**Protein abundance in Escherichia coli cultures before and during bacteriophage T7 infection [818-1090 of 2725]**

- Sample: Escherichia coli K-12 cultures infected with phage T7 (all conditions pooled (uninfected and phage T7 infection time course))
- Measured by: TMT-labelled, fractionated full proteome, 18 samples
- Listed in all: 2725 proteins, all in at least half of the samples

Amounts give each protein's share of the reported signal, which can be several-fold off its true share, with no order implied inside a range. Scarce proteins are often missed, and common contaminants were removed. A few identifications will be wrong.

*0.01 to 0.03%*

| Gene | Protein name |
| --- | --- |
| 18.5 | Spanin, inner membrane subunit |
| 2 | Bacterial RNA polymerase inhibitor |
| 6.5 | Protein 6.5 |
| acrB | Multidrug efflux pump subunit AcrB |
| agp | Glucose-1-phosphatase |
| allR | HTH-type transcriptional repressor AllR |
| amiA | N-acetylmuramoyl-L-alanine amidase AmiA |
| ampC | Beta-lactamase |
| ansA | L-asparaginase 1 |
| aphA | Class B acid phosphatase |
| aroE | Shikimate dehydrogenase (NADP(+)) |
| avtA | Valine--pyruvate aminotransferase |
| bamD | Outer membrane protein assembly factor BamD |
| carA | Carbamoyl phosphate synthase small chain |
| cfa | Cyclopropane-fatty-acyl-phospholipid synthase |
| clpP | ATP-dependent Clp protease proteolytic subunit |
| cmk | Cytidylate kinase |
| codA | Cytosine deaminase |
| cspD | Cold shock-like protein CspD |
| cysG | Siroheme synthase |
| cytR | HTH-type transcriptional repressor CytR |
| dapE | Succinyl-diaminopimelate desuccinylase |
| djlA | Co-chaperone protein DjlA |
| dxr | 1-deoxy-D-xylulose 5-phosphate reductoisomerase |
| engB | Probable GTP-binding protein EngB |
| entB | Enterobactin synthase component B |
| entF | Enterobactin synthase component F |
| exbB | Biopolymer transport protein ExbB |
| frdB | Fumarate reductase iron-sulfur subunit |
| ftsE | Cell division ATP-binding protein FtsE |
| ftsN | Cell division protein FtsN |
| ftsX | Cell division protein FtsX |
| fucI | L-fucose isomerase |
| gatB | PTS system galactitol-specific EIIB component |
| gcvH | Glycine cleavage system H protein |
| glgA | Glycogen synthase |
| glk | Glucokinase |
| glnD | Bifunctional uridylyltransferase/uridylyl-removing enzyme |
| gltI | Glutamate/aspartate import solute-binding protein |
| gpmB | Probable phosphoglycerate mutase GpmB |
| gsk | Guanosine-inosine kinase |
| gutQ | Arabinose 5-phosphate isomerase GutQ |
| helD | DNA helicase IV |
| hemE | Uroporphyrinogen decarboxylase |
| hemN | Oxygen-independent coproporphyrinogen III oxidase |
| hisJ | Histidine-binding periplasmic protein |
| hscB | Co-chaperone protein HscB |
| hybC | Hydrogenase-2 large chain |
| ilvN | Acetolactate synthase isozyme 1 small subunit |
| insH21 | Transposase InsH for insertion sequence element IS5U |
| katE | Catalase HPII |
| lolA | Outer-membrane lipoprotein carrier protein |
| lolD | Lipoprotein-releasing system ATP-binding protein LolD |
| lplA | Lipoate-protein ligase A |
| lptA | Lipopolysaccharide export system protein LptA |
| lptE | LPS-assembly lipoprotein LptE |
| lpxC | UDP-3-O-acyl-N-acetylglucosamine deacetylase |
| lpxM | Lipid A biosynthesis myristoyltransferase |
| ltaE | Low specificity L-threonine aldolase |
| mcrB | Type IV methyl-directed restriction enzyme EcoKMcrB subunit |
| mdoH | Glucans biosynthesis glucosyltransferase H |
| menC | o-succinylbenzoate synthase |
| metJ | Met repressor |
| metN | Methionine import ATP-binding protein MetN |
| miaA | tRNA dimethylallyltransferase |
| minC | Septum site-determining protein MinC |
| mnmE | tRNA modification GTPase MnmE |
| modE | DNA-binding transcriptional dual regulator ModE |
| mog | Molybdopterin adenylyltransferase |
| mqo | Malate:quinone oxidoreductase |
| mrr | Type IV methyl-directed restriction enzyme EcoKMrr |
| msbA | ATP-dependent lipid A-core flippase |
| msrC | Free methionine-R-sulfoxide reductase |
| murB | UDP-N-acetylenolpyruvoylglucosamine reductase |
| nagC | DNA-binding transcriptional dual regulator NagC |
| nagD | Ribonucleotide monophosphatase NagD |
| narL | Nitrate/nitrite response regulator protein NarL |
| nrdD | Anaerobic ribonucleoside-triphosphate reductase |
| nudE | ADP compounds hydrolase NudE |
| nudF | ADP-ribose pyrophosphatase |
| oppD | Oligopeptide transport ATP-binding protein OppD |
| pbpG | D-alanyl-D-alanine endopeptidase |
| pdxY | Pyridoxal kinase PdxY |
| pepT | Peptidase T |
| plsC | 1-acyl-sn-glycerol-3-phosphate acyltransferase |
| ppx | Exopolyphosphatase |
| pqiB | Intermembrane transport protein PqiB |
| prmB | Ribosomal protein uL3 glutamine methyltransferase |
| proC | Pyrroline-5-carboxylate reductase |
| ptrA | Protease 3 |
| ptsP | Phosphoenolpyruvate-dependent phosphotransferase system |
| pyrB | Aspartate carbamoyltransferase catalytic subunit |
| pyrC | Dihydroorotase |
| queD | 6-carboxy-5,6,7,8-tetrahydropterin synthase |
| queF | NADPH-dependent 7-cyano-7-deazaguanine reductase |
| radA | DNA repair protein RadA |
| recJ | Single-stranded-DNA-specific exonuclease RecJ |
| rffG | dTDP-glucose 4,6-dehydratase 2 |
| ribB | 3,4-dihydroxy-2-butanone 4-phosphate synthase |
| ribD | Riboflavin biosynthesis protein RibD |
| rihA | Pyrimidine-specific ribonucleoside hydrolase RihA |
| rlmH | Ribosomal RNA large subunit methyltransferase H |
| rlmJ | Ribosomal RNA large subunit methyltransferase J |
| rpoN | RNA polymerase sigma-54 factor |
| rraA | Regulator of ribonuclease activity A |
| rraB | Regulator of ribonuclease activity B |
| rsmC | Ribosomal RNA small subunit methyltransferase C |
| rsmG | Ribosomal RNA small subunit methyltransferase G |
| sdaC | Serine transporter SdaC |
| smpB | SsrA-binding protein |
| sohB | Probable protease SohB |
| srlD | Sorbitol-6-phosphate 2-dehydrogenase |
| srlE | PTS system glucitol/sorbitol-specific EIIB component |
| sufC | Probable ATP-dependent transporter SufC |
| tamA | Translocation and assembly module subunit TamA |
| tas | Protein tas |
| tatA | Sec-independent protein translocase protein TatA |
| tatB | Sec-independent protein translocase protein TatB |
| tatE | Sec-independent protein translocase protein TatE |
| tdcB | L-threonine dehydratase catabolic TdcB |
| tdk | Thymidine kinase |
| tesB | Acyl-CoA thioesterase 2 |
| tolA | Tol-Pal system protein TolA |
| trkA | Trk system potassium uptake protein TrkA |
| trmB | tRNA (guanine-N(7)-)-methyltransferase |
| truA | tRNA pseudouridine synthase A |
| truD | tRNA pseudouridine synthase D |
| tsaC | Threonylcarbamoyl-AMP synthase |
| tsaD | tRNA N6-adenosine threonylcarbamoyltransferase |
| tyrA | T-protein |
| ubiK | Ubiquinone biosynthesis accessory factor UbiK |
| usg | USG-1 protein |
| waaO | Lipopolysaccharide glucosyltransferase WaaO |
| waaY | Lipopolysaccharide core heptose(II) kinase WaaY |
| wbbJ | Putative lipopolysaccharide biosynthesis O-acetyl transferase WbbJ |
| wecB | UDP-N-acetylglucosamine 2-epimerase |
| wecE | dTDP-4-amino-4,6-dideoxygalactose transaminase |
| wzzE | ECA polysaccharide chain length modulation protein |
| xseA | Exodeoxyribonuclease 7 large subunit |
| yagE | Putative 2-dehydro-3-deoxy-D-gluconate aldolase YagE |
| yagU | Inner membrane protein YagU |
| ybaK | Cys-tRNA(Pro)/Cys-tRNA(Cys) deacylase YbaK |
| ybgI | GTP cyclohydrolase 1 type 2 homolog |
| ycbX | Uncharacterized protein YcbX |
| yccU | Uncharacterized protein YccU |
| ycdX | Probable phosphatase YcdX |
| ycfP | UPF0227 protein YcfP |
| ydhF | Oxidoreductase YdhF |
| yebG | Uncharacterized protein YebG |
| yecJ | Uncharacterized protein YecJ |
| yedD | Uncharacterized lipoprotein YedD |
| yehS | Uncharacterized protein YehS |
| yeiR | Zinc chaperone YeiR |
| yfcZ | UPF0381 protein YfcZ |
| ygiF | Inorganic triphosphatase |
| ygiQ | UPF0313 protein YgiQ |
| yhaJ | Probable HTH-type transcriptional regulator YhaJ |
| yhiI | Uncharacterized protein YhiI |
| yiaF | Uncharacterized protein YiaF |
| yibL | Uncharacterized protein YibL |
| yidA | Sugar phosphatase YidA |
| yjbJ | UPF0337 protein YjbJ |
| yjiA | Zinc chaperone YjiA |
| yqgE | UPF0301 protein YqgE |
| yqjH | NADPH-dependent ferric-chelate reductase |
| yrfG | GMP/IMP nucleotidase YrfG |

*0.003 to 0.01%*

| Gene name | Protein name |
| --- | --- |
| 14 | Internal virion protein gp14 |
| 7 | Protein 7 |
| acs | Acetyl-coenzyme A synthetase |
| acuI | Probable acrylyl-CoA reductase AcuI |
| agaR | Putative aga operon transcriptional repressor |
| alaC | Glutamate-pyruvate aminotransferase AlaC |
| alr | Alanine racemase, biosynthetic |
| ansB | L-asparaginase 2 |
| argT | Lysine/arginine/ornithine-binding periplasmic protein |
| aroC | Chorismate synthase |
| aroH | Phospho-2-dehydro-3-deoxyheptonate aldolase, Trp-sensitive |
| azoR | FMN-dependent NADH:quinone oxidoreductase |
| betB | Betaine aldehyde dehydrogenase |
| cbpA | Curved DNA-binding protein |
| cmoA | Carboxy-S-adenosyl-L-methionine synthase |
| coaD | Phosphopantetheine adenylyltransferase |
| cydD | Glutathione/L-cysteine transport system ATP-binding/permease protein CydD |
| cyoA | Cytochrome bo(3) ubiquinol oxidase subunit 2 |
| dadX | Alanine racemase, catabolic |
| degQ | Periplasmic pH-dependent serine endoprotease DegQ |
| elbB | Glyoxalase ElbB |
| entC | Isochorismate synthase EntC |
| epd | D-erythrose-4-phosphate dehydrogenase |
| epmA | Elongation factor P--(R)-beta-lysine ligase |
| exbD | Biopolymer transport protein ExbD |
| fadD | Long-chain-fatty-acid--CoA ligase |
| folA | Dihydrofolate reductase |
| folD | Bifunctional protein FolD |
| ftsK | DNA translocase FtsK |
| gabT | 4-aminobutyrate aminotransferase GabT |
| glcB | Malate synthase G |
| glpF | Glycerol uptake facilitator protein |
| gltD | Glutamate synthase [NADPH] small chain |
| gntR | HTH-type transcriptional regulator GntR |
| gpsA | Glycerol-3-phosphate dehydrogenase [NAD(P)+] |
| greB | Transcription elongation factor GreB |
| hemG | Protoporphyrinogen IX dehydrogenase [quinone] |
| hisB | Histidine biosynthesis bifunctional protein HisB |
| ilvA | L-threonine dehydratase biosynthetic IlvA |
| ispA | Farnesyl diphosphate synthase |
| kdsD | Arabinose 5-phosphate isomerase KdsD |
| lasT | Uncharacterized tRNA/rRNA methyltransferase LasT |
| letB | Lipophilic envelope-spanning tunnel protein B |
| mazG | Nucleoside triphosphate pyrophosphohydrolase |
| mdtA | Multidrug resistance protein MdtA |
| menF | Isochorismate synthase MenF |
| mltG | Endolytic murein transglycosylase |
| moeA | Molybdopterin molybdenumtransferase |
| mscL | Large-conductance mechanosensitive channel |
| msrB | Peptide methionine sulfoxide reductase MsrB |
| murG | UDP-N-acetylglucosamine--N-acetylmuramyl-(pentapeptide) pyrophosphoryl-undecaprenol N-acetylglucosamine transferase |
| murI | Glutamate racemase |
| mutM | Formamidopyrimidine-DNA glycosylase |
| nanR | HTH-type transcriptional repressor NanR |
| nemA | N-ethylmaleimide reductase |
| nrdR | Transcriptional repressor NrdR |
| pdhR | Pyruvate dehydrogenase complex repressor |
| pitA | Low-affinity inorganic phosphate transporter PitA |
| pntA | NAD(P) transhydrogenase subunit alpha |
| proX | Glycine betaine/proline betaine-binding periplasmic protein |
| purD | Phosphoribosylamine--glycine ligase |
| rdsA | Ribosomal RNA dihydrouridine synthase |
| ribF | Bifunctional riboflavin kinase/FMN adenylyltransferase |
| rlmA | 23S rRNA (guanine(745)-N(1))-methyltransferase |
| rlmD | 23S rRNA (uracil(1939)-C(5))-methyltransferase RlmD |
| rna | Ribonuclease I |
| rnpA | Ribonuclease P protein component |
| sbcC | Nuclease SbcCD subunit C |
| speE | Polyamine aminopropyltransferase |
| speG | Spermidine N(1)-acetyltransferase |
| sppA | Protease 4 |
| tcdA | tRNA threonylcarbamoyladenosine dehydratase |
| tehB | Tellurite methyltransferase |
| tktB | Transketolase 2 |
| tolR | Tol-Pal system protein TolR |
| topB | DNA topoisomerase 3 |
| trmD | tRNA (guanine-N(1)-)-methyltransferase |
| trmL | tRNA (cytidine(34)-2'-O)-methyltransferase |
| tsaB | tRNA threonylcarbamoyladenosine biosynthesis protein TsaB |
| ubiF | 3-demethoxyubiquinol 3-hydroxylase |
| uspE | Universal stress protein E |
| uspF | Universal stress protein F |
| uvrC | UvrABC system protein C |
| waaC | Lipopolysaccharide heptosyltransferase 1 |
| waaF | Lipopolysaccharide heptosyltransferase 2 |
| waaG | Lipopolysaccharide glucosyltransferase WaaG |
| waaS | Lipopolysaccharide core biosynthesis protein WaaS |
| xseB | Exodeoxyribonuclease 7 small subunit |
| yafK | Putative L,D-transpeptidase YafK |
| ybiB | Uncharacterized protein YbiB |
| ycaR | UPF0434 protein YcaR |
| ycfH | Uncharacterized metal-dependent hydrolase YcfH |
| yciN | Protein YciN |
| yciO | Uncharacterized protein YciO |
| ycjX | Ras-like GTPase YcjX |
| ydiJ | D-2-hydroxyglutarate dehydrogenase |
| yejL | UPF0352 protein YejL |
| yfiH | Purine nucleoside phosphorylase YfiH |
| yggN | Uncharacterized protein YggN |
| yggS | Pyridoxal phosphate homeostasis protein |
| yhdP | Intermembrane phospholipid transporter YhdP |
| yheO | Uncharacterized protein YheO |
| yibF | Uncharacterized GST-like protein YibF |
| yjjA | Uncharacterized protein YjjA |
| ynfB | UPF0482 protein YnfB |
| ytfB | Cell division protein YtfB |
| znuA | High-affinity zinc uptake system protein ZnuA |